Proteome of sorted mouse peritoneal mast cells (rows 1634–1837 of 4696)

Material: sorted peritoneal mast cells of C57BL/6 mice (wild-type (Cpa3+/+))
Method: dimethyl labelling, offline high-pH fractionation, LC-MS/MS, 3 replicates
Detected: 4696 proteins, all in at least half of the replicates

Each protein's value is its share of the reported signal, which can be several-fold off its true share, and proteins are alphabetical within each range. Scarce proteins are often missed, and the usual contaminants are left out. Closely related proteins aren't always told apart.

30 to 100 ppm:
{"gene": "Aamdc", "description": "Mth938 domain-containing protein"}
{"gene": "Abhd14b", "description": "Putative protein-lysine deacylase ABHD14B"}
{"gene": "Abraxas2", "description": "BRISC complex subunit Abraxas 2"}
{"gene": "Actn1", "description": "Alpha-actinin-1"}
{"gene": "Acy1", "description": "Aminoacylase-1"}
{"gene": "Adgre5", "description": "Adhesion G protein-coupled receptor E5"}
{"gene": "Adrm1", "description": "Proteasomal ubiquitin receptor ADRM1"}
{"gene": "Afg2a", "description": "ATPase family gene 2 protein homolog A"}
{"gene": "Aftph", "description": "Aftiphilin"}
{"gene": "Apoa1", "description": "Apolipoprotein A-I"}
{"gene": "Arhgap30", "description": "Rho GTPase-activating protein 30"}
{"gene": "Arhgef2", "description": "Rho guanine nucleotide exchange factor 2"}
{"gene": "Arrb2", "description": "Beta-arrestin-2"}
{"gene": "Atp5if1", "description": "ATPase inhibitor, mitochondrial"}
{"gene": "Bclaf1", "description": "Bcl-2-associated transcription factor 1"}
{"gene": "Bltp1", "description": "Bridge-like lipid transfer protein family member 1"}
{"gene": "Brd4", "description": "Bromodomain-containing protein 4"}
{"gene": "C1qb", "description": "Complement C1q subcomponent subunit B"}
{"gene": "Cc2d1b", "description": "Coiled-coil and C2 domain-containing protein 1B"}
{"gene": "Cd22", "description": "B-cell receptor CD22"}
{"gene": "Cd38", "description": "ADP-ribosyl cyclase/cyclic ADP-ribose hydrolase 1"}
{"gene": "Cd74", "description": "H-2 class II histocompatibility antigen gamma chain"}
{"gene": "Cd84", "description": "SLAM family member 5"}
{"gene": "Cdk13", "description": "Cyclin-dependent kinase 13"}
{"gene": "Cherp", "description": "Calcium homeostasis endoplasmic reticulum protein"}
{"gene": "Cisd1", "description": "CDGSH iron-sulfur domain-containing protein 1"}
{"gene": "Clcc1", "description": "Chloride channel CLIC-like protein 1"}
{"gene": "Cnpy4", "description": "Protein canopy homolog 4"}
{"gene": "Cobll1", "description": "Cordon-bleu protein-like 1"}
{"gene": "Cope", "description": "Coatomer subunit epsilon"}
{"gene": "Ctcf", "description": "Transcriptional repressor CTCF"}
{"gene": "Ctr9", "description": "RNA polymerase-associated protein CTR9 homolog"}
{"gene": "Cyb5b", "description": "Cytochrome b5 type B"}
{"gene": "Ddt", "description": "D-dopachrome decarboxylase"}
{"gene": "Ddx3x/D1Pas1", "description": "ATP-dependent RNA helicase DDX3X"}
{"gene": "Dgkz", "description": "Diacylglycerol kinase zeta"}
{"gene": "Dhcr7", "description": "7-dehydrocholesterol reductase"}
{"gene": "Dnaja2", "description": "DnaJ homolog subfamily A member 2"}
{"gene": "Eif2s2", "description": "Eukaryotic translation initiation factor 2 subunit 2"}
{"gene": "Eif5", "description": "Eukaryotic translation initiation factor 5"}
{"gene": "Emd", "description": "Emerin"}
{"gene": "Ero1a", "description": "ERO1-like protein alpha"}
{"gene": "Fabp7", "description": "Fatty acid-binding protein, brain"}
{"gene": "Fam98b", "description": "Protein FAM98B"}
{"gene": "Farsa", "description": "Phenylalanine--tRNA ligase alpha subunit"}
{"gene": "Fbl", "description": "rRNA 2'-O-methyltransferase fibrillarin"}
{"gene": "Flot1", "description": "Flotillin-1"}
{"gene": "Frg1", "description": "Protein FRG1"}
{"gene": "Fscn1", "description": "Fascin"}
{"gene": "G3bp1", "description": "Ras GTPase-activating protein-binding protein 1"}
{"gene": "Gaa", "description": "Lysosomal alpha-glucosidase"}
{"gene": "Gfus", "description": "GDP-L-fucose synthase"}
{"gene": "Gna13", "description": "Guanine nucleotide-binding protein subunit alpha-13"}
{"gene": "Gnb4", "description": "Guanine nucleotide-binding protein subunit beta-4"}
{"gene": "Golga4", "description": "Golgin subfamily A member 4"}
{"gene": "Golgb1", "description": "Golgin B1"}
{"gene": "Gorasp2", "description": "Golgi reassembly-stacking protein 2"}
{"gene": "Gtf3c1", "description": "General transcription factor 3C polypeptide 1"}
{"gene": "H2-Ab1", "description": "H-2 class II histocompatibility antigen, A beta chain"}
{"gene": "Hip1r", "description": "Huntingtin-interacting protein 1-related protein"}
{"gene": "Hmga1", "description": "High mobility group protein HMG-I/HMG-Y"}
{"gene": "Hook3", "description": "Protein Hook homolog 3"}
{"gene": "Hsdl1", "description": "Inactive hydroxysteroid dehydrogenase-like protein 1"}
{"gene": "Icam2", "description": "Intercellular adhesion molecule 2"}
{"gene": "Ikbkb", "description": "Inhibitor of nuclear factor kappa-B kinase subunit beta"}
{"gene": "Ikzf1", "description": "DNA-binding protein Ikaros"}
{"gene": "Ilf2", "description": "Interleukin enhancer-binding factor 2"}
{"gene": "Itsn2", "description": "Intersectin-2"}
{"gene": "Kcnab2", "description": "Voltage-gated potassium channel subunit beta-2"}
{"gene": "Luc7l3", "description": "Luc7-like protein 3"}
{"gene": "Mapk14", "description": "Mitogen-activated protein kinase 14"}
{"gene": "Mars1", "description": "Methionine--tRNA ligase, cytoplasmic"}
{"gene": "Mcm2", "description": "DNA replication licensing factor MCM2"}
{"gene": "Mcm7", "description": "DNA replication licensing factor MCM7"}
{"gene": "Mesd", "description": "LRP chaperone MESD"}
{"gene": "Metap2", "description": "Methionine aminopeptidase 2"}
{"gene": "Mien1", "description": "Migration and invasion enhancer 1"}
{"gene": "Mocs3", "description": "Adenylyltransferase and sulfurtransferase MOCS3"}
{"gene": "Mogs", "description": "Mannosyl-oligosaccharide glucosidase"}
{"gene": "Mri1", "description": "Methylthioribose-1-phosphate isomerase"}
{"gene": "Mrpl12", "description": "Large ribosomal subunit protein bL12m"}
{"gene": "Mtss1", "description": "Protein MTSS 1"}
{"gene": "Myh1", "description": "Myosin-1"}
{"gene": "Myo9b", "description": "Unconventional myosin-IXb"}
{"gene": "Ndufa2", "description": "NADH dehydrogenase [ubiquinone] 1 alpha subcomplex subunit 2"}
{"gene": "Ndufb7", "description": "NADH dehydrogenase [ubiquinone] 1 beta subcomplex subunit 7"}
{"gene": "Ndufc2", "description": "NADH dehydrogenase [ubiquinone] 1 subunit C2"}
{"gene": "Ndufs3", "description": "NADH dehydrogenase [ubiquinone] iron-sulfur protein 3, mitochondrial"}
{"gene": "Nit2", "description": "Omega-amidase NIT2"}
{"gene": "Nrdc", "description": "Nardilysin"}
{"gene": "Ogfr", "description": "Opioid growth factor receptor"}
{"gene": "Oxsr1", "description": "Serine/threonine-protein kinase OSR1"}
{"gene": "Parvb", "description": "Beta-parvin"}
{"gene": "Pdap1", "description": "28 kDa heat- and acid-stable phosphoprotein"}
{"gene": "Pdcd10", "description": "Programmed cell death protein 10"}
{"gene": "Pdcd11", "description": "Protein RRP5 homolog"}
{"gene": "Pdlim5", "description": "PDZ and LIM domain protein 5"}
{"gene": "Pfdn1", "description": "Prefoldin subunit 1"}
{"gene": "Pfdn6", "description": "Prefoldin subunit 6"}
{"gene": "Pgls", "description": "6-phosphogluconolactonase"}
{"gene": "Pi4ka", "description": "Phosphatidylinositol 4-kinase alpha"}
{"gene": "Picalm", "description": "Phosphatidylinositol-binding clathrin assembly protein"}
{"gene": "Pik3r1", "description": "Phosphatidylinositol 3-kinase regulatory subunit alpha"}
{"gene": "Pitpnb", "description": "Phosphatidylinositol transfer protein beta isoform"}
{"gene": "Plxnb2", "description": "Plexin-B2"}
{"gene": "Pmpca", "description": "Mitochondrial-processing peptidase subunit alpha"}
{"gene": "Prkag1", "description": "5'-AMP-activated protein kinase subunit gamma-1"}
{"gene": "Prkar2a", "description": "cAMP-dependent protein kinase type II-alpha regulatory subunit"}
{"gene": "Pspc1", "description": "Paraspeckle component 1"}
{"gene": "Rab1b", "description": "Ras-related protein Rab-1B"}
{"gene": "Rab35", "description": "Ras-related protein Rab-35"}
{"gene": "Rab5a", "description": "Ras-related protein Rab-5A"}
{"gene": "Rbbp7", "description": "Histone-binding protein RBBP7"}
{"gene": "Rbm26", "description": "RNA-binding protein 26"}
{"gene": "Rbm5", "description": "RNA-binding protein 5"}
{"gene": "Rbm8a", "description": "RNA-binding protein 8A"}
{"gene": "Rnf13", "description": "E3 ubiquitin-protein ligase RNF13"}
{"gene": "Rock2", "description": "Rho-associated protein kinase 2"}
{"gene": "Rpl17", "description": "Large ribosomal subunit protein uL22"}
{"gene": "Rpl36a", "description": "Large ribosomal subunit protein eL42"}
{"gene": "Rps6ka3", "description": "Ribosomal protein S6 kinase alpha-3"}
{"gene": "Rragc", "description": "Ras-related GTP-binding protein C"}
{"gene": "Samm50", "description": "Sorting and assembly machinery component 50 homolog"}
{"gene": "Samsn1", "description": "SAM domain-containing protein SAMSN-1"}
{"gene": "Sap18", "description": "Histone deacetylase complex subunit SAP18"}
{"gene": "Sart1", "description": "U4/U6.U5 tri-snRNP-associated protein 1"}
{"gene": "Sec23ip", "description": "SEC23-interacting protein"}
{"gene": "Serinc3", "description": "Serine incorporator 3"}
{"gene": "Slc44a2", "description": "Choline transporter-like protein 2"}
{"gene": "Spag7", "description": "Sperm-associated antigen 7"}
{"gene": "Srm", "description": "Spermidine synthase"}
{"gene": "Srsf6", "description": "Serine/arginine-rich splicing factor 6"}
{"gene": "Stx12", "description": "Syntaxin-12"}
{"gene": "Tax1bp1", "description": "Tax1-binding protein 1 homolog"}
{"gene": "Tbcb", "description": "Tubulin-folding cofactor B"}
{"gene": "Tbcd", "description": "Tubulin-specific chaperone D"}
{"gene": "Tial1", "description": "Nucleolysin TIAR"}
{"gene": "Tm9sf3", "description": "Transmembrane 9 superfamily member 3"}
{"gene": "Tmed7", "description": "Transmembrane emp24 domain-containing protein 7"}
{"gene": "Tmem192", "description": "Transmembrane protein 192"}
{"gene": "Tpt1", "description": "Translationally-controlled tumor protein"}
{"gene": "Trim25", "description": "E3 ubiquitin/ISG15 ligase TRIM25"}
{"gene": "Ttll12", "description": "Tubulin--tyrosine ligase-like protein 12"}
{"gene": "Txnrd2", "description": "Thioredoxin reductase 2, mitochondrial"}
{"gene": "Ufc1", "description": "Ubiquitin-fold modifier-conjugating enzyme 1"}
{"gene": "Uqcrq", "description": "Cytochrome b-c1 complex subunit 8"}
{"gene": "Wdr5", "description": "WD repeat-containing protein 5"}
{"gene": "Wiz", "description": "Protein Wiz"}
{"gene": "Zc3h11a", "description": "Zinc finger CCCH domain-containing protein 11A"}
{"gene": "Zc3h14", "description": "Zinc finger CCCH domain-containing protein 14"}
{"gene": "Zdhhc20", "description": "Palmitoyltransferase ZDHHC20"}
{"gene": "Znf592", "description": "Zinc finger protein 592"}

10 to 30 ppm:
{"gene_name": "Abcb7", "description": "Iron-sulfur clusters transporter ABCB7, mitochondrial"}
{"gene_name": "Acox3", "description": "Peroxisomal acyl-coenzyme A oxidase 3"}
{"gene_name": "Adprs", "description": "ADP-ribosylhydrolase ARH3"}
{"gene_name": "Ap3s1", "description": "AP-3 complex subunit sigma-1"}
{"gene_name": "Cacybp", "description": "Calcyclin-binding protein"}
{"gene_name": "Cd200r3", "description": "Cell surface glycoprotein CD200 receptor 3"}
{"gene_name": "Cgnl1", "description": "Cingulin-like protein 1"}
{"gene_name": "Csrp1", "description": "Cysteine and glycine-rich protein 1"}
{"gene_name": "Dnajb6", "description": "DnaJ homolog subfamily B member 6"}
{"gene_name": "Drg1", "description": "Developmentally-regulated GTP-binding protein 1"}
{"gene_name": "Eif1", "description": "Eukaryotic translation initiation factor 1"}
{"gene_name": "Ephx2", "description": "Bifunctional epoxide hydrolase 2"}
{"gene_name": "FRRS1", "description": "Ferric-chelate reductase 1"}
{"gene_name": "Ggct", "description": "Gamma-glutamylcyclotransferase"}
{"gene_name": "Hk3", "description": "Hexokinase-3"}
{"gene_name": "Hsdl2", "description": "Hydroxysteroid dehydrogenase-like protein 2"}
{"gene_name": "Itpr2", "description": "Inositol 1,4,5-trisphosphate-gated calcium channel ITPR2"}
{"gene_name": "Larp1", "description": "La-related protein 1"}
{"gene_name": "Ldah", "description": "Lipid droplet-associated hydrolase"}
{"gene_name": "Mcm6", "description": "DNA replication licensing factor MCM6"}
{"gene_name": "Mindy2", "description": "Ubiquitin carboxyl-terminal hydrolase MINDY-2"}
{"gene_name": "Nap1l1", "description": "Nucleosome assembly protein 1-like 1"}
{"gene_name": "Nat10", "description": "RNA cytidine acetyltransferase"}
{"gene_name": "Ndufa6", "description": "NADH dehydrogenase [ubiquinone] 1 alpha subcomplex subunit 6"}
{"gene_name": "Ndufb5", "description": "NADH dehydrogenase [ubiquinone] 1 beta subcomplex subunit 5, mitochondrial"}
{"gene_name": "Nipsnap3b", "description": "Protein NipSnap homolog 3B"}
{"gene_name": "P2rx7", "description": "P2X purinoceptor 7"}
{"gene_name": "Pals2", "description": "Protein PALS2"}
{"gene_name": "Ppp1cb", "description": "Serine/threonine-protein phosphatase PP1-beta catalytic subunit"}
{"gene_name": "Ppp2r5a", "description": "Serine/threonine-protein phosphatase 2A 56 kDa regulatory subunit alpha isoform"}
{"gene_name": "Pts", "description": "6-pyruvoyl tetrahydrobiopterin synthase"}
{"gene_name": "Q91V76", "description": "Ester hydrolase C11orf54 homolog"}
{"gene_name": "Rad50", "description": "DNA repair protein RAD50"}
{"gene_name": "Rap1gap2", "description": "Rap1 GTPase-activating protein 2"}
{"gene_name": "Rgs14", "description": "Regulator of G-protein signaling 14"}
{"gene_name": "Rras2", "description": "Ras-related protein R-Ras2"}
{"gene_name": "Serpina1b", "description": "Alpha-1-antitrypsin 1-2"}
{"gene_name": "Sf3a3", "description": "Splicing factor 3A subunit 3"}
{"gene_name": "Slc7a8", "description": "Large neutral amino acids transporter small subunit 2"}
{"gene_name": "Sltm", "description": "SAFB-like transcription modulator"}
{"gene_name": "Snap29", "description": "Synaptosomal-associated protein 29"}
{"gene_name": "Snx1", "description": "Sorting nexin-1"}
{"gene_name": "Srp72", "description": "Signal recognition particle subunit SRP72"}
{"gene_name": "Thyn1", "description": "Thymocyte nuclear protein 1"}
{"gene_name": "Trip12", "description": "E3 ubiquitin-protein ligase TRIP12"}
{"gene_name": "Ube2z", "description": "Ubiquitin-conjugating enzyme E2 Z"}
{"gene_name": "Ubqln1", "description": "Ubiquilin-1"}
{"gene_name": "Usp47", "description": "Ubiquitin carboxyl-terminal hydrolase 47"}
{"gene_name": "Usp8", "description": "Ubiquitin carboxyl-terminal hydrolase 8"}
{"gene_name": "Wbp11", "description": "WW domain-binding protein 11"}
{"gene_name": "Zc3h13", "description": "Zinc finger CCCH domain-containing protein 13"}
{"gene_name": "Zfr", "description": "Zinc finger RNA-binding protein"}